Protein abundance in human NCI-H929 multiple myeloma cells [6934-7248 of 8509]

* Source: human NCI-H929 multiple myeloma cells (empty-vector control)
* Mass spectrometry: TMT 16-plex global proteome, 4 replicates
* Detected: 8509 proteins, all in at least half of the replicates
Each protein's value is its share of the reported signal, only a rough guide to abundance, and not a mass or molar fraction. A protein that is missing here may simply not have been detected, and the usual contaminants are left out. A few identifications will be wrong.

6934. STX6 – Syntaxin-6 | 15 ppm
6935. KMT5A – N-lysine methyltransferase KMT5A | 15 ppm
6936. RFX3 – Transcription factor RFX3 | 15 ppm
6937. PDE6D – Retinal rod rhodopsin-sensitive cGMP 3',5'-cyclic phosphodiesterase subunit delta | 15 ppm
6938. GABARAP/GABARAPL1 – Gamma-aminobutyric acid receptor-associated protein | 15 ppm
6939. CTAG2 – Cancer/testis antigen 2 | 15 ppm
6940. INAFM2 – Putative transmembrane protein INAFM2 | 15 ppm
6941. AMOTL1 – Angiomotin-like protein 1 | 15 ppm
6942. TBC1D14 – TBC1 domain family member 14 | 15 ppm
6943. FEM1A – Protein fem-1 homolog A | 15 ppm
6944. MBLAC1 – Metallo-beta-lactamase domain-containing protein 1 | 15 ppm
6945. SLC38A7 – Sodium-coupled neutral amino acid transporter 7 | 15 ppm
6946. PIK3C2B – Phosphatidylinositol 4-phosphate 3-kinase C2 domain-containing subunit beta | 14 ppm
6947. ZNF22 – Zinc finger protein 22 | 14 ppm
6948. EME1 – Structure-specific endonuclease subunit EME1 | 14 ppm
6949. SNX25 – Sorting nexin-25 | 14 ppm
6950. PDE8A – High affinity cAMP-specific and IBMX-insensitive 3',5'-cyclic phosphodiesterase 8A | 14 ppm
6951. MYO5B – Unconventional myosin-Vb | 14 ppm
6952. UPF3A – Regulator of nonsense transcripts 3A | 14 ppm
6953. ELK1 – ETS domain-containing protein Elk-1 | 14 ppm
6954. TMEM9B – Transmembrane protein 9B | 14 ppm
6955. SUFU – Suppressor of fused homolog | 14 ppm
6956. TESC – Calcineurin B homologous protein 3 | 14 ppm
6957. USP38 – Ubiquitin carboxyl-terminal hydrolase 38 | 14 ppm
6958. CBFA2T2 – Protein CBFA2T2 | 14 ppm
6959. STX17 – Syntaxin-17 | 14 ppm
6960. WNT10A – Protein Wnt-10a | 14 ppm
6961. MPV17 – Mitochondrial inner membrane protein Mpv17 | 14 ppm
6962. LRRC14B – Leucine-rich repeat-containing protein 14B | 14 ppm
6963. SH2D4A – SH2 domain-containing protein 4A | 14 ppm
6964. ZNF316 – Zinc finger protein 316 | 14 ppm
6965. FYN – Tyrosine-protein kinase Fyn | 14 ppm
6966. PHYH – Phytanoyl-CoA dioxygenase, peroxisomal | 14 ppm
6967. C5orf24 – UPF0461 protein C5orf24 | 14 ppm
6968. TRIM3 – Tripartite motif-containing protein 3 | 14 ppm
6969. PPP2R2D – Serine/threonine-protein phosphatase 2A 55 kDa regulatory subunit B delta isoform | 14 ppm
6970. SAMSN1 – SAM domain-containing protein SAMSN-1 | 14 ppm
6971. ANKRD13D – Ankyrin repeat domain-containing protein 13D | 14 ppm
6972. SNCA/SNCB – Alpha-synuclein | 14 ppm
6973. PTPRE – Receptor-type tyrosine-protein phosphatase epsilon | 14 ppm
6974. IL6R – Interleukin-6 receptor subunit alpha | 14 ppm
6975. MYBPC3 – Myosin-binding protein C, cardiac-type | 14 ppm
6976. ZBTB34 – Zinc finger and BTB domain-containing protein 34 | 14 ppm
6977. SPNS1 – Protein spinster homolog 1 | 14 ppm
6978. KLHL18 – Kelch-like protein 18 | 14 ppm
6979. SIDT2 – SID1 transmembrane family member 2 | 14 ppm
6980. SEC61G – Protein transport protein Sec61 subunit gamma | 14 ppm
6981. MRPL18 – Large ribosomal subunit protein uL18m | 14 ppm
6982. GTF2H5 – General transcription factor IIH subunit 5 | 14 ppm
6983. RNF167 – E3 ubiquitin-protein ligase RNF167 | 14 ppm
6984. RELL1 – RELT-like protein 1 | 14 ppm
6985. PER1 – Period circadian protein homolog 1 | 14 ppm
6986. SCMH1 – Polycomb protein SCMH1 | 14 ppm
6987. BCL7A – B-cell CLL/lymphoma 7 protein family member A | 14 ppm
6988. XAF1 – XIAP-associated factor 1 | 14 ppm
6989. FAM50B – Protein FAM50B | 14 ppm
6990. MGAT4B – Alpha-1,3-mannosyl-glycoprotein 4-beta-N-acetylglucosaminyltransferase B | 14 ppm
6991. CEP78 – Centrosomal protein of 78 kDa | 14 ppm
6992. ITGA6 – Integrin alpha-6 | 14 ppm
6993. MME – Neprilysin | 14 ppm
6994. IFIT3 – Interferon-induced protein with tetratricopeptide repeats 3 | 14 ppm
6995. NANP – N-acylneuraminate-9-phosphatase | 14 ppm
6996. CDKN1C – Cyclin-dependent kinase inhibitor 1C | 14 ppm
6997. PEA15 – Astrocytic phosphoprotein PEA-15 | 14 ppm
6998. SLC37A1 – Glucose-6-phosphate exchanger SLC37A1 | 14 ppm
6999. TMEM9 – Proton-transporting V-type ATPase complex assembly regulator TMEM9 | 14 ppm
7000. CPAP – Centrosomal P4.1-associated protein | 14 ppm
7001. IFNAR2 – Interferon alpha/beta receptor 2 | 14 ppm
7002. FAM234A – Protein FAM234A | 14 ppm
7003. GYPC/CNTNAP2 – Glycophorin-C | 14 ppm
7004. TMEM184C – Transmembrane protein 184C | 14 ppm
7005. LITAF – Lipopolysaccharide-induced tumor necrosis factor-alpha factor | 14 ppm
7006. TGFBR2 – TGF-beta receptor type-2 | 14 ppm
7007. ALG12 – Dol-P-Man:Man(7)GlcNAc(2)-PP-Dol alpha-1,6-mannosyltransferase | 14 ppm
7008. MEX3B – RNA-binding protein MEX3B | 14 ppm
7009. FOXN3 – Forkhead box protein N3 | 14 ppm
7010. CGRRF1 – Cell growth regulator with RING finger domain protein 1 | 14 ppm
7011. CLDND1 – Claudin domain-containing protein 1 | 14 ppm
7012. ARHGAP26 – Rho GTPase-activating protein 26 | 14 ppm
7013. OSBPL5 – Oxysterol-binding protein-related protein 5 | 14 ppm
7014. DESI1 – Desumoylating isopeptidase 1 | 14 ppm
7015. ITPKB – Inositol-trisphosphate 3-kinase B | 14 ppm
7016. ZNF507 – Zinc finger protein 507 | 14 ppm
7017. LSM11 – U7 snRNA-associated Sm-like protein LSm11 | 14 ppm
7018. AMZ2 – Archaemetzincin-2 | 14 ppm
7019. SSBP4 – Single-stranded DNA-binding protein 4 | 14 ppm
7020. CCSER1 – Serine-rich coiled-coil domain-containing protein 1 | 14 ppm
7021. METTL25B – Methyltransferase-like protein 25B | 14 ppm
7022. PPP1R14B – Protein phosphatase 1 regulatory subunit 14B | 14 ppm
7023. SLC16A10 – Monocarboxylate transporter 10 | 14 ppm
7024. DEPDC1 – DEP domain-containing protein 1A | 14 ppm
7025. TSPAN9 – Tetraspanin-9 | 14 ppm
7026. NDEL1 – Nuclear distribution protein nudE-like 1 | 14 ppm
7027. MOCS2 – Molybdopterin synthase catalytic subunit | 14 ppm
7028. TMTC4 – Protein O-mannosyl-transferase TMTC4 | 14 ppm
7029. SNAPC2 – snRNA-activating protein complex subunit 2 | 14 ppm
7030. SOX4 – Transcription factor SOX-4 | 14 ppm
7031. CEP162 – Centrosomal protein of 162 kDa | 14 ppm
7032. PRR11 – Proline-rich protein 11 | 14 ppm
7033. MINDY2 – Ubiquitin carboxyl-terminal hydrolase MINDY-2 | 14 ppm
7034. PCSK7 – Proprotein convertase subtilisin/kexin type 7 | 14 ppm
7035. WDR25 – WD repeat-containing protein 25 | 14 ppm
7036. B3GALT6 – Beta-1,3-galactosyltransferase 6 | 14 ppm
7037. LRRC8E – Volume-regulated anion channel subunit LRRC8E | 14 ppm
7038. USP31 – Ubiquitin carboxyl-terminal hydrolase 31 | 14 ppm
7039. GXYLT1 – Glucoside xylosyltransferase 1 | 14 ppm
7040. RAD1 – Cell cycle checkpoint protein RAD1 | 14 ppm
7041. COL1A2 – Collagen alpha-2(I) chain | 14 ppm
7042. TICAM2/TMED7 – TIR domain-containing adapter molecule 2 | 14 ppm
7043. CHN2 – Beta-chimaerin | 14 ppm
7044. CCDC138 – Coiled-coil domain-containing protein 138 | 14 ppm
7045. NDOR1 – NADPH-dependent diflavin oxidoreductase 1 | 14 ppm
7046. DCUN1D4 – DCN1-like protein 4 | 14 ppm
7047. DNAH5 – Dynein axonemal heavy chain 5 | 14 ppm
7048. IL17RA – Interleukin-17 receptor A | 14 ppm
7049. FANCF – Fanconi anemia group F protein | 14 ppm
7050. NFAT5 – Nuclear factor of activated T-cells 5 | 14 ppm
7051. GEMIN7 – Gem-associated protein 7 | 14 ppm
7052. PRR5 – Proline-rich protein 5 | 14 ppm
7053. HS6ST1 – Heparan-sulfate 6-O-sulfotransferase 1 | 14 ppm
7054. TMEM97 – Sigma intracellular receptor 2 | 14 ppm
7055. GPANK1 – G patch domain and ankyrin repeat-containing protein 1 | 14 ppm
7056. IFT140 – Intraflagellar transport protein 140 homolog | 14 ppm
7057. EXOSC4 – Exosome complex component RRP41 | 14 ppm
7058. DTX3 – Probable E3 ubiquitin-protein ligase DTX3 | 14 ppm
7059. SCNM1 – Sodium channel modifier 1 | 14 ppm
7060. PLEKHN1 – Pleckstrin homology domain-containing family N member 1 | 14 ppm
7061. STRADA – STE20-related kinase adapter protein alpha | 14 ppm
7062. RPGR – X-linked retinitis pigmentosa GTPase regulator | 14 ppm
7063. TSTD2 – Thiosulfate sulfurtransferase/rhodanese-like domain-containing protein 2 | 14 ppm
7064. TSR3 – 18S rRNA aminocarboxypropyltransferase | 14 ppm
7065. NEU3 – Sialidase-3 | 14 ppm
7066. TMEM41B – Transmembrane protein 41B | 14 ppm
7067. ELAVL2/ELAVL4 – ELAV-like protein 2 | 14 ppm
7068. SLC25A33 – Solute carrier family 25 member 33 | 14 ppm
7069. SGF29 – SAGA-associated factor 29 | 14 ppm
7070. PEG10 – Retrotransposon-derived protein PEG10 | 13 ppm
7071. CENATAC – Centrosomal AT-AC splicing factor | 13 ppm
7072. PIGG – GPI ethanolamine phosphate transferase 2, catalytic subunit | 13 ppm
7073. FBXL8 – F-box/LRR-repeat protein 8 | 13 ppm
7074. MYL3 – Myosin light chain 3 | 13 ppm
7075. ACOT13 – Acyl-coenzyme A thioesterase 13 | 13 ppm
7076. SNRPC – Small nuclear ribonucleoprotein polypeptide C | 13 ppm
7077. NUDT22 – Uridine diphosphate glucose pyrophosphatase NUDT22 | 13 ppm
7078. RNF139 – E3 ubiquitin-protein ligase RNF139 | 13 ppm
7079. MPHOSPH9 – M-phase phosphoprotein 9 | 13 ppm
7080. MEGF8 – Multiple epidermal growth factor-like domains protein 8 | 13 ppm
7081. ING2 – Inhibitor of growth protein 2 | 13 ppm
7082. C10orf143 – Uncharacterized protein C10orf143 | 13 ppm
7083. JTB – Protein JTB | 13 ppm
7084. LIAT1 – Protein LIAT1 | 13 ppm
7085. NRM – Nurim | 13 ppm
7086. STN1 – CST complex subunit STN1 | 13 ppm
7087. CRIPT – Cysteine-rich PDZ-binding protein | 13 ppm
7088. TOMM7 – Mitochondrial import receptor subunit TOM7 homolog | 13 ppm
7089. VMA22 – Vacuolar ATPase assembly protein VMA22 | 13 ppm
7090. IFNAR1 – Interferon alpha/beta receptor 1 | 13 ppm
7091. RALGPS2 – Ras-specific guanine nucleotide-releasing factor RalGPS2 | 13 ppm
7092. TMEM87B – Transmembrane protein 87B | 13 ppm
7093. CHMP4C – Charged multivesicular body protein 4c | 13 ppm
7094. PLD6 – Mitochondrial cardiolipin hydrolase | 13 ppm
7095. SMIM8 – Small integral membrane protein 8 | 13 ppm
7096. PGPEP1 – Pyroglutamyl-peptidase 1 | 13 ppm
7097. MEX3C – RNA-binding E3 ubiquitin-protein ligase MEX3C | 13 ppm
7098. RCE1 – CAAX prenyl protease 2 | 13 ppm
7099. COX7A2 – Cytochrome c oxidase subunit 7A2, mitochondrial | 13 ppm
7100. ATXN7L2 – Ataxin-7-like protein 2 | 13 ppm
7101. BHMT/BHMT2 – Betaine--homocysteine S-methyltransferase 1 | 13 ppm
7102. ZNF852/ZKSCAN7 – Zinc finger protein 852 | 13 ppm
7103. ERVK3-1 – Endogenous retrovirus group K3 member 1 | 13 ppm
7104. DHRS2 – Dehydrogenase/reductase SDR family member 2, mitochondrial | 13 ppm
7105. HYKK – Hydroxylysine kinase | 13 ppm
7106. LAMC1 – Laminin subunit gamma-1 | 13 ppm
7107. ETNK1 – Ethanolamine kinase 1 | 13 ppm
7108. ADCY3 – Adenylate cyclase type 3 | 13 ppm
7109. TYW3 – tRNA wybutosine-synthesizing protein 3 homolog | 13 ppm
7110. STC2 – Stanniocalcin-2 | 13 ppm
7111. MAFK – Transcription factor MafK | 13 ppm
7112. ZNF771 – Zinc finger protein 771 | 13 ppm
7113. FOSL2 – Fos-related antigen 2 | 13 ppm
7114. ZFTRAF1 – Zinc finger TRAF-type-containing protein 1 | 13 ppm
7115. TMEM94 – Transmembrane protein 94 | 13 ppm
7116. HIKESHI – Protein Hikeshi | 13 ppm
7117. MAP4K3 – Mitogen-activated protein kinase kinase kinase kinase 3 | 13 ppm
7118. ZNF628 – Zinc finger protein 628 | 13 ppm
7119. GK5 – Glycerol kinase 5 | 13 ppm
7120. KLHL11 – Kelch-like protein 11 | 13 ppm
7121. TMEM259 – Membralin | 13 ppm
7122. TOP1MT – DNA topoisomerase I, mitochondrial | 13 ppm
7123. TNS1 – Tensin-1 | 13 ppm
7124. CCSER2 – Serine-rich coiled-coil domain-containing protein 2 | 13 ppm
7125. PRG4 – Proteoglycan 4 | 13 ppm
7126. BTD – Biotinidase | 13 ppm
7127. ZBTB9 – Zinc finger and BTB domain-containing protein 9 | 13 ppm
7128. CDON – Cell adhesion molecule-related/down-regulated by oncogenes | 13 ppm
7129. FXYD5 – FXYD domain-containing ion transport regulator 5 | 13 ppm
7130. LZTS2 – Leucine zipper putative tumor suppressor 2 | 13 ppm
7131. RAB3B – Ras-related protein Rab-3B | 13 ppm
7132. GIMAP2 – GTPase IMAP family member 2 | 13 ppm
7133. ZNF490 – Zinc finger protein 490 | 13 ppm
7134. CDYL2 – Chromodomain Y-like protein 2 | 13 ppm
7135. ELOVL4 – Very long chain fatty acid elongase 4 | 13 ppm
7136. ADIPOR1 – Adiponectin receptor protein 1 | 13 ppm
7137. RGS12 – Regulator of G-protein signaling 12 | 13 ppm
7138. SLC43A1 – Large neutral amino acids transporter small subunit 3 | 13 ppm
7139. SHARPIN – Sharpin | 13 ppm
7140. MEF2A – Myocyte-specific enhancer factor 2A | 13 ppm
7141. FIZ1 – Flt3-interacting zinc finger protein 1 | 13 ppm
7142. AP4M1 – AP-4 complex subunit mu-1 | 13 ppm
7143. DENND6A – Protein DENND6A | 13 ppm
7144. C15orf61 – Uncharacterized protein C15orf61 | 13 ppm
7145. KCNA2/KCNA1 – Potassium voltage-gated channel subfamily A member 2 | 13 ppm
7146. DNAJC6 – Auxilin | 13 ppm
7147. SRF – Serum response factor | 13 ppm
7148. ESPNL – Espin-like protein | 13 ppm
7149. AP5S1 – AP-5 complex subunit sigma-1 | 13 ppm
7150. OXLD1 – Oxidoreductase-like domain-containing protein 1 | 13 ppm
7151. MICOS10 – MICOS complex subunit MIC10 | 13 ppm
7152. TSR2 – Pre-rRNA-processing protein TSR2 homolog | 13 ppm
7153. CAGE1 – Cancer-associated gene 1 protein | 13 ppm
7154. RFLNB – Refilin-B | 13 ppm
7155. LIPT1 – Lipoyl amidotransferase LIPT1, mitochondrial | 13 ppm
7156. IGFBP3 – Insulin-like growth factor-binding protein 3 | 13 ppm
7157. EMC9 – ER membrane protein complex subunit 9 | 13 ppm
7158. SLC41A3 – Solute carrier family 41 member 3 | 13 ppm
7159. MARK1 – Serine/threonine-protein kinase MARK1 | 13 ppm
7160. CIBAR2 – CBY1-interacting BAR domain-containing protein 2 | 13 ppm
7161. ZXDC – Zinc finger protein ZXDC | 13 ppm
7162. TMEM242 – Transmembrane protein 242 | 13 ppm
7163. RAB8B – Ras-related protein Rab-8B | 13 ppm
7164. RELN – Reelin | 13 ppm
7165. DOLPP1 – Dolichyldiphosphatase 1 | 13 ppm
7166. SPPL2A – Signal peptide peptidase-like 2A | 13 ppm
7167. ZDHHC2 – Palmitoyltransferase ZDHHC2 | 13 ppm
7168. MAGEA6 – Melanoma-associated antigen 6 | 13 ppm
7169. IL27RA – Interleukin-27 receptor subunit alpha | 13 ppm
7170. ZFAND5 – AN1-type zinc finger protein 5 | 13 ppm
7171. IKZF2 – Zinc finger protein Helios | 13 ppm
7172. STYX – Serine/threonine/tyrosine-interacting protein | 13 ppm
7173. DUSP22 – Dual specificity protein phosphatase 22 | 13 ppm
7174. PDCD7 – Programmed cell death protein 7 | 13 ppm
7175. RPP14 – Ribonuclease P protein subunit p14 | 13 ppm
7176. SLC25A51/SLC25A52 – Mitochondrial nicotinamide adenine dinucleotide transporter SLC25A51 | 13 ppm
7177. FBXO21 – F-box only protein 21 | 13 ppm
7178. WNT5B – Protein Wnt-5b | 13 ppm
7179. PLPP2 – Phospholipid phosphatase 2 | 13 ppm
7180. GEMIN6 – Gem-associated protein 6 | 12 ppm
7181. RHBDD3 – Rhomboid domain-containing protein 3 | 12 ppm
7182. PAGR1 – PAXIP1-associated glutamate-rich protein 1 | 12 ppm
7183. HDAC10 – Polyamine deacetylase HDAC10 | 12 ppm
7184. DGKQ – Diacylglycerol kinase theta | 12 ppm
7185. NRROS – Transforming growth factor beta activator LRRC33 | 12 ppm
7186. EP400P1 – Putative EP400-like protein | 12 ppm
7187. APH1A – Gamma-secretase subunit APH-1A | 12 ppm
7188. INAVA – Innate immunity activator protein | 12 ppm
7189. TSPAN13 – Tetraspanin-13 | 12 ppm
7190. B4GAT1 – Beta-1,4-glucuronyltransferase 1 | 12 ppm
7191. C1orf174 – UPF0688 protein C1orf174 | 12 ppm
7192. RRN3 – RNA polymerase I-specific transcription initiation factor RRN3 | 12 ppm
7193. GGACT – Gamma-glutamylaminecyclotransferase | 12 ppm
7194. PTOV1 – Prostate tumor-overexpressed gene 1 protein | 12 ppm
7195. ATN1 – Atrophin-1 | 12 ppm
7196. TMEM179B – Transmembrane protein 179B | 12 ppm
7197. NFE2L1 – Endoplasmic reticulum membrane sensor NFE2L1 | 12 ppm
7198. E2F6 – Transcription factor E2F6 | 12 ppm
7199. PIGN – GPI ethanolamine phosphate transferase 1 | 12 ppm
7200. ZNF562/ZNF561 – Zinc finger protein 562 | 12 ppm
7201. LIAS – Lipoyl synthase, mitochondrial | 12 ppm
7202. PNMA1 – Paraneoplastic antigen Ma1 | 12 ppm
7203. ITM2B – Integral membrane protein 2B | 12 ppm
7204. KIF24 – Kinesin-like protein KIF24 | 12 ppm
7205. TBC1D7 – TBC1 domain family member 7 | 12 ppm
7206. TMEM175 – Endosomal/lysosomal proton channel TMEM175 | 12 ppm
7207. AKR1C8 – Aldo-keto reductase family 1 member C8 | 12 ppm
7208. PLCL1 – Inactive phospholipase C-like protein 1 | 12 ppm
7209. CYP2U1 – Cytochrome P450 2U1 | 12 ppm
7210. ZNF324/ZNF324B – Zinc finger protein 324A | 12 ppm
7211. TUFT1 – Tuftelin | 12 ppm
7212. SUMF1 – Formylglycine-generating enzyme | 12 ppm
7213. RWDD2B – RWD domain-containing protein 2B | 12 ppm
7214. NUDT4B/NUDT4 – Diphosphoinositol polyphosphate phosphohydrolase NUDT4B | 12 ppm
7215. IRF7 – Interferon regulatory factor 7 | 12 ppm
7216. NXT1 – NTF2-related export protein 1 | 12 ppm
7217. CHST11 – Carbohydrate sulfotransferase 11 | 12 ppm
7218. GATA4 – Transcription factor GATA-4 | 12 ppm
7219. IMPACT – Protein IMPACT | 12 ppm
7220. SH2B1 – SH2B adapter protein 1 | 12 ppm
7221. DONSON – Protein downstream neighbor of Son | 12 ppm
7222. FKBP7 – Peptidyl-prolyl cis-trans isomerase FKBP7 | 12 ppm
7223. HROB – Homologous recombination OB-fold protein | 12 ppm
7224. RNF166 – E3 ubiquitin-protein ligase RNF166 | 12 ppm
7225. TBPL1 – TATA box-binding protein-like 1 | 12 ppm
7226. ARL5B – ADP-ribosylation factor-like protein 5B | 12 ppm
7227. ADCK1 – AarF domain-containing protein kinase 1 | 12 ppm
7228. POLR2L – DNA-directed RNA polymerases I, II, and III subunit RPABC5 | 12 ppm
7229. FHL2 – Four and a half LIM domains protein 2 | 12 ppm
7230. BSCL2 – Seipin | 12 ppm
7231. AKR1D1 – Aldo-keto reductase family 1 member D1 | 12 ppm
7232. BRK1 – Protein BRICK1 | 12 ppm
7233. ALKBH6 – Probable RNA/DNA demethylase ALKBH6 | 12 ppm
7234. ASB1 – Ankyrin repeat and SOCS box protein 1 | 12 ppm
7235. ZNF358 – Zinc finger protein 358 | 12 ppm
7236. DHX40 – Probable ATP-dependent RNA helicase DHX40 | 12 ppm
7237. MIER3 – Mesoderm induction early response protein 3 | 12 ppm
7238. ATP6V1G2 – V-type proton ATPase subunit G 2 | 12 ppm
7239. GORASP1 – Golgi reassembly-stacking protein 1 | 12 ppm
7240. CLEC11A – C-type lectin domain family 11 member A | 12 ppm
7241. KIAA0586 – Protein TALPID3 | 12 ppm
7242. B2M – Beta-2-microglobulin | 12 ppm
7243. EVI5 – Ecotropic viral integration site 5 protein homolog | 12 ppm
7244. MYOC – Myocilin | 12 ppm
7245. SLC5A3 – Sodium/myo-inositol cotransporter | 12 ppm
7246. FDX2 – Ferredoxin-2, mitochondrial | 12 ppm
7247. SLC25A36 – Solute carrier family 25 member 36 | 12 ppm
7248. MICOS13 – MICOS complex subunit MIC13 | 12 ppm